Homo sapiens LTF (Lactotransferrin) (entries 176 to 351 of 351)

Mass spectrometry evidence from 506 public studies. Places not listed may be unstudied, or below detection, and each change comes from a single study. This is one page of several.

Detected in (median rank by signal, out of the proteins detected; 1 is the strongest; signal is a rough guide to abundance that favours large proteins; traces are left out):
• aortic valve  no. 1300 of 3800 (1 study)
• heart left ventricle  no. 1700 of 6800 (2 studies, 1200 to 2200)
• follicular fluid  no. 640 of 980 (1 study)
• left atrium  no. 1500 of 5300 (1 study)
• chorionic villi  no. 810 of 1500 (1 study)
• colon mucosa  no. 1300 of 3700 (4 studies, 1000 to 1700)
• adrenal medulla  no. 1100 of 2400 (1 study)
• lymph node  no. 1000 of 2000 (1 study)
• Purkinje cells  no. 1300 of 3400 (1 study)
• ileal surface epithelium  no. 720 of 1100 (1 study)
• outer annulus fibrosus  no. 880 of 1500 (1 study)
• myocardium  no. 1200 of 2800 (1 study)
• left atrial appendage  no. 1100 of 2200 (1 study)
• blood platelets  no. 1300 of 3000 (2 studies, 580 to 1900)
• anterior lens capsule  no. 1800 of 5500 (1 study)
• right atrium  no. 1700 of 5200 (2 studies, 1400 to 2000)
• kidney cortex  no. 1400 of 3100 (3 studies, 320 to 1900)
• left ventricle myocardium  no. 1000 of 1800 (2 studies, 470 to 1600)
• platelets  no. 1500 of 3500 (2 studies, 1100 to 1900)
• melanoma tumor  no. 1300 of 2700 (1 study)
• type 2 skeletal muscle fibers  no. 1100 of 1900 (1 study)
• CD34+ bone marrow cells  no. 1700 of 4100 (1 study)
• left ventricle  no. 2000 of 5600 (4 studies, 1200 to 3400)
• testis  no. 1700 of 3900 (2 studies, 1400 to 1900)
• medulloblastoma  no. 2400 of 7700 (2 studies, 700 to 4100)
• placental villi (Homo sapiens with Zika virus)  no. 1600 of 3200 (1 study)
• brain  no. 2100 of 5700 (2 studies, 1800 to 2400)
• carotid artery  no. 1300 of 2200 (1 study)
• adrenal gland  no. 2300 of 6900 (2 studies, 1700 to 2900)
• hepatocyte spheroids  no. 1600 of 3200 (1 study)
• heart  no. 1900 of 4300 (2 studies)
• leukemic stem/progenitor cells  no. 2600 of 7800 (1 study)
• CD34+ hematopoietic stem/progenitor cells  no. 2600 of 7000 (1 study)
• placental villi  no. 1800 of 3200 (1 study)
• interventricular septum  no. 2400 of 5400 (1 study)
• colon goblet cells  no. 2700 of 6800 (1 study)
• chronic lymphocytic leukemia cells  no. 2100 of 4000 (2 studies, 1300 to 3000)
• kidney tubules  no. 2400 of 5000 (1 study)
• CA1 region of hippocampus  no. 2500 of 5300 (1 study)
• monocytes  no. 2400 of 3900 (1 study)
• perirhinal cortex  no. 2700 of 4900 (1 study)
• cerebral cortex  no. 3000 of 5600 (3 studies, 2900 to 3500)
• high-grade glioma  no. 2800 of 4600 (1 study)
• substantia nigra  no. 2900 of 5000 (2 studies, 2500 to 3300)
• femoral artery  no. 2500 of 3600 (1 study)
• skin tumor  no. 3400 of 6500 (1 study)
• pancreatic islets  no. 3500 of 6900 (1 study)
• entorhinal cortex  no. 3000 of 4800 (1 study)
• white matter  no. 3100 of 5200 (2 studies, 2200 to 4000)
• hippocampus  no. 3200 of 4800 (3 studies, 2200 to 3600)
• prefrontal cortex  no. 5600 of 8500 (1 study)

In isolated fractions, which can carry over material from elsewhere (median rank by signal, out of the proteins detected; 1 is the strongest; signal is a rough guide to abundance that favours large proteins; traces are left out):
• breast milk, milk serum  no. 1 of 200 (1 study)
• neutrophils, neutrophil extracellular traps  no. 1 of 160 (1 study)
• milk, extracellular vesicles  no. 2 of 140 (1 study)
• saliva, extracellular vesicles  no. 8 of 900 (2 studies, 4 to 13)
• salivary pellicle, pellicle  no. 7 of 450 (1 study)
• salivary pellicle, 3-min pellicle  no. 14 of 350 (1 study)
• dental calculus, insoluble fraction (microbial community with Homo sapiens)  no. 13 of 290 (1 study)
• neutrophils, cytosol  no. 29 of 980 (2 studies, 7 to 51)
• wound fluid, peptide fraction (<30 kDa filtrate)  no. 28 of 840 (1 study)
• breast adipose tissue, extracellular vesicles  no. 48 of 2300 (1 study)
• blood, depleted of abundant proteins  no. 34 of 710 (1 study)
• hemodialysis filter membrane eluate, eluate  no. 44 of 1000 (1 study)
• appendix, lysosome-enriched fraction  no. 67 of 2100 (1 study)
• CD138+ myeloma plasma cells, cell surface  no. 52 of 510 (1 study)
• leukocyte- and platelet-rich fibrin, culture medium  no. 74 of 900 (1 study)
• bronchoalveolar lavage fluid, depleted of abundant proteins  no. 100 of 1200 (2 studies, 17 to 180)
• lung, soluble fraction  no. 170 of 2300 (1 study)
• bone marrow, extracellular vesicles  no. 110 of 950 (1 study)
• urine, extracellular vesicles  no. 110 of 800 (6 studies, 42 to 240)
• aortic valve, extracellular vesicles  no. 120 of 900 (1 study)
• aorta, heparin cation exchange peak  no. 190 of 1900 (1 study)
• metastatic melanoma tissue, extracellular vesicles  no. 430 of 6000 (1 study)
• glomerulus, extracellular matrix-enriched fraction  no. 180 of 1100 (1 study)
• gastric mucus, mucus  no. 180 of 970 (1 study)
• blood serum, depleted of abundant proteins  no. 170 of 870 (7 studies, 54 to 320)
• blood plasma, depleted of abundant proteins  no. 230 of 1400 (9 studies, middle half 190 to 250)
• liver, microsomes  no. 380 of 3800 (1 study)
• kidney machine perfusate, depleted of abundant proteins  no. 150 of 600 (1 study)
• dermis, salt-extractable matrix  no. 160 of 640 (1 study)
• skin, amyloid fibril extract  no. 280 of 1900 (1 study)
• stomach, ultrafiltrate below 10 kDa  no. 270 of 1700 (1 study)
• omentum, extracellular matrix  no. 180 of 730 (1 study)
• lung, insoluble fraction  no. 250 of 1400 (1 study)
• seminal plasma, extracellular vesicles  no. 340 of 2200 (1 study)
• plasma cells, cell surface  no. 460 of 3500 (1 study)
• cerebrospinal fluid, bead-enriched fraction  no. 240 of 880 (1 study)
• liver, low-speed pellet  no. 520 of 3600 (1 study)
• ascites, extracellular vesicles  no. 360 of 1500 (1 study)
• aorta, whole extract  no. 330 of 1200 (1 study)
• lung, extracellular vesicles  no. 400 of 1800 (1 study)
• platelets, secretome  no. 460 of 1900 (1 study)
• white matter, extracellular vesicles  no. 750 of 3500 (1 study)
• angular gyrus, sarkosyl-insoluble fraction  no. 1100 of 4000 (1 study)

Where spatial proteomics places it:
• cytosol  NCI-H2009 cells

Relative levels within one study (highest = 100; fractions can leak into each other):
• Kupffer cells 100, hepatic stellate cells 1, liver sinusoidal endothelial cells 1, hepatocytes 1
• stromal vascular fraction 100, white adipose tissue 10, adipocytes 2
• fractions of blood plasma: whole 100, extracellular vesicles 45, depleted of abundant proteins 10
• distal colon 100, proximal colon 63, terminal ileum 2

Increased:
• albumin-depleted amniotic fluid from pregnant women | about 26 weeks vs about 20 weeks of gestation | 2.9× (n=7)
• albumin-depleted amniotic fluid from pregnant women | about 31-33 weeks vs about 20 weeks of gestation | 11× (n=7)
• albumin-depleted amniotic fluid from pregnant women | about 31-33 weeks vs about 26 weeks of gestation | 3× (n=7)
• extracellular vesicles isolated from human amniotic fluid | term vs second trimester gestation | 170× (n=6)
• ascending colon biopsies from pediatric patients | Crohn's disease affected area vs control | 22× (n=32)
• ascending colon biopsies from pediatric patients | ulcerative colitis affected area vs control | 41× (n=30)
• ascending colon biopsies from pediatric patients | Crohn's disease affected area vs non-affected area | 5.9× (n=32)
• ascending colon biopsies from pediatric patients | ulcerative colitis affected area vs non-affected area | 46× (n=9)
• plasma extracellular vesicles (microvesicles) from human donors | burn injury vs healthy controls | quantified only in burn (n=3)
• Top14 abundant-protein-depleted blood plasma from adult humans | COVID-19 pneumonia vs healthy donors | 5.1× (n=10)
• blood plasma of children | MIS-C fully recovered vs MIS-C acute stage | 2.1× (n=8)
• large extracellular vesicles isolated from blood plasma of healthy adults | 7 days storage vs immediate processing, citrate tube | 12× (n=3)
• serum of patients undergoing elective major surgery | end of surgery vs before surgery | 2.3× (n=20)
• serum of patients undergoing elective major surgery | first postoperative day vs before surgery | 2.4× (n=20)
• extracellular vesicles isolated by size-exclusion chromatography from bronchoalveolar lavage fluid of adults | COPD patients vs healthy controls | 12× (n=11)
• human carotid artery tissue | complicated lesion vs atheromatous plaque | 39× (n=5)
• human carotid artery tissue | complicated lesion vs healthy artery | quantified only in Complicated lesion (n=5)
• human carotid artery tissue | complicated lesion vs atheromatous plaque | quantified only in Complicated lesion (n=5)
• cerebrospinal fluid from human donors | 0.1% blood spike-in vs no blood | 3.1× (n=4)
• cerebrospinal fluid from human donors | 1% blood spike-in vs no blood | 4.4× (n=4)
• cerebrospinal fluid from human patients | subarachnoid hemorrhage vs control | 1.8× (n=4)
• colon tissue of patients with metastatic colorectal cancer | primary colorectal carcinoma vs normal adjacent mucosa | 3.9× (n=4)
• colon tissue from colorectal cancer patients | colorectal cancer tumor vs adjacent normal tissue | 6× (n=45)
• colon mucosa from surgical resections of humans | inflamed Crohn's disease vs non-IBD control | 17× (n=8)
• colorectal carcinoma tissue vs colorectal adenoma tissue | colorectal cancer vs adenoma | 4.3× (n=30)
• colorectal adenocarcinoma tissue of colorectal cancer patients vs colonic mucosa of colorectal cancer patients | colorectal adenocarcinoma vs matched benign colonic mucosa | 11× (n=15)
• microdissected parenchymal regions of pancreas from pancreatic ductal adenocarcinoma patients | neoplastic parenchyma vs histologically healthy acinar parenchyma | 2.2× (n=9)
• laser-microdissected epithelial cells from human fallopian tube lesions and high-grade serous carcinoma | STIL vs FOXJ1-negative epithelium | 1.8× (n=8)
• frontal cortex tissue homogenates from human donors | Alzheimer's disease (Braak 4-6) vs non-demented controls (Braak 0-3) | 1.8× (n=30)
• frontal cortex tissue homogenates from human donors | cerebral amyloid angiopathy vs non-demented controls (Braak 0-3) | 2.2× (n=5)
• formalin-fixed paraffin-embedded endomyocardial biopsies from human heart | ATTR amyloidosis vs AL amyloidosis | 1.8× (n=28)
• human HepG2 cells | simvastatin (25 µM, 48 h) vs vehicle control | 3.3× (n=3, technical repeats)
• ileal biopsies from patients with Crohn's disease | ulcer edge vs paired non-involved tissue | 3.7× (n=8)
• infrarenal abdominal aorta tissue from human adults | aneurysm tissue without thrombus vs control aorta | 40× (n=5)
• intestinal biopsies (ileum or colon) from newly diagnosed, treatment-naive patients and healthy controls | Crohn's disease vs healthy control | 25× (n=67)
• formalin-fixed paraffin-embedded kidney transplant biopsies from patients | T-cell-mediated rejection vs stable graft function control | quantified only in TCMR (n=5, technical repeats)
• formalin-fixed paraffin-embedded kidney transplant biopsies from patients | polyomavirus BK nephropathy vs stable graft function control | quantified only in BK nephropathy (n=5, technical repeats)
• formalin-fixed paraffin-embedded kidney explant tissue from humans | diabetic kidney disease vs non-diseased kidney | 5.2× (n=5)
• RIPA-soluble protein fraction of human liver tissue | severe alcohol-related hepatitis vs alcohol-related cirrhosis | 3.9× (n=12)
• RIPA-insoluble protein fraction of human liver tissue | severe alcohol-related hepatitis vs healthy liver | 7.8× (n=11)
• RIPA-insoluble protein fraction of human liver tissue | severe alcohol-related hepatitis vs alcohol-related cirrhosis | 5.5× (n=11)
• airway cells laser-microdissected from human lung tissue sections | fibrotic honeycomb airways vs non-fibrotic control airways | 6.1× (n=6)
• formalin-fixed paraffin-embedded pancreas tissue from people | pancreatic ductal adenocarcinoma vs normal | 11× (n=9)
• whole saliva of adults aged 55-64 years | periodontitis vs periodontally healthy | 2.1× (n=15)
• skin biopsies of human volunteers | skin incision vs contralateral non-incised skin | 41× (n=21)
• full-thickness skin biopsies from leg wounds of healthy older adults | 2 days after wounding vs 1 day after wounding | 4.9× (n=14)
• full-thickness skin biopsies from leg wounds of healthy older adults | 7 days after wounding vs 1 day after wounding | 2.8× (n=14)
• sonicate fluid from arthroplasty components removed at revision surgery from people | periprosthetic joint infection vs non-infectious arthroplasty failure | 20× (n=24)
• sputum of adults and adolescents | primary ciliary dyskinesia vs cystic fibrosis before therapy | 1.8× (n=29)
• sputum of adults and adolescents | primary ciliary dyskinesia vs cystic fibrosis on elexacaftor/tezacaftor/ivacaftor therapy | 2× (n=29)
• postoperative abdominal drain fluid from patients after pancreatic surgery | postoperative leakage vs no leakage, day 3 after surgery | 3× (n=14)
• post-mortem middle temporal lobe grey matter from human donors | early-onset Alzheimer's disease vs age-matched cognitively unimpaired younger controls | 1.6× (n=11)
• post-mortem middle temporal lobe grey matter from human donors | late-onset Alzheimer's disease vs age-matched cognitively unimpaired older controls | 1.7× (n=31)
• urine of adult people | CKD stage 3 vs healthy controls | 17× (n=6)
• urine of adult people | CKD stage 5 vs healthy controls | 37× (n=6)
• urine of adult people | CKD stage 5 vs CKD stage 1 | 120× (n=9)
• tissue-engineered human veins | reconditioning with whole blood vs decellularized | 4.4× (n=15)

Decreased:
• adrenal gland tissue from children | adrenocortical tumour vs normal adrenal tissue | 3.2× (n=32)
• purified blood neutrophil granulocytes from humans | chronic granulomatous disease vs healthy | 2× (n=5)
• liver tissue from patients with hepatocellular carcinoma | hepatocellular carcinoma tumor vs adjacent non-tumor tissue | 4.3× (n=124)
• erythrocyte membrane vesicles extruded from ghosts of human donor erythrocytes | blood frozen at -80 °C for 21 days vs fresh, extruded vesicles | 4.9× (n=3)
• stimulated whole saliva pooled from healthy adult volunteers | 0.45 um filtration vs non-processed | 2.8× (n=3)
• stimulated whole saliva pooled from healthy adult volunteers | pasteurization (65 C, 30 min) vs non-processed | 2.8× (n=3)

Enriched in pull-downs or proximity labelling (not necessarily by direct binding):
• human cerebrospinal fluid peptides in the flow-through of mixed-mode anion exchange glycopeptide enrichment | nanoparticle set A enrichment vs no nanoparticles | 59× (n=2)
• human cerebrospinal fluid peptides in the flow-through of mixed-mode anion exchange glycopeptide enrichment | nanoparticle set B enrichment vs no nanoparticles | 7.8× (n=2)

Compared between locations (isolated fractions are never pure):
• Homo sapiens extracellular vesicles | adipocyte-fraction EVs vs stromal vascular fraction EVs | 15× lower (n=11)
• Homo sapiens | primary adipocytes vs stromal vascular fraction | 45× lower (n=7)
• guanidine-HCl extracts of thoracic aortic aneurysm tissue from patients | anion exchange late peak vs protein extract | 7.7× lower (n=3)
• guanidine-HCl extracts of thoracic aortic aneurysm tissue from patients | heparin cation exchange peak vs protein extract | 18× higher (n=4)
• Homo sapiens ascites | EV-rich SEC fraction vs bulk protein SEC fraction | 8.7× higher (n=12)
• archival FFPE triple-negative breast cancer tissue, laser-microdissected cellular neighborhoods | immune-enriched vs tumor-enriched cellular neighborhood | 7.1× higher (n=4)
• cortical brain tissue of healthy adult humans | isolated cerebral vessels vs bulk cortical tissue | 8.3× higher (n=4)
• laser-capture microdissected formalin-fixed lung tissue from humans | fibroblastic foci vs IPF alveoli | 1.9× lower (n=12)
• Homo sapiens | hepatic stellate cells vs hepatocytes | 9.3× higher (n=3)
• Homo sapiens | low-density vs normal-density neutrophils, both from G-CSF-treated donors | 3.9× lower (n=6)
• laser-microdissected formalin-fixed paraffin-embedded lung sections from people with idiopathic pulmonary fibrosis | blood vessels vs alveoli | 4.1× lower (n=3)
• Homo sapiens | whole adipose tissue vs stromal vascular fraction | 9.7× lower (n=7)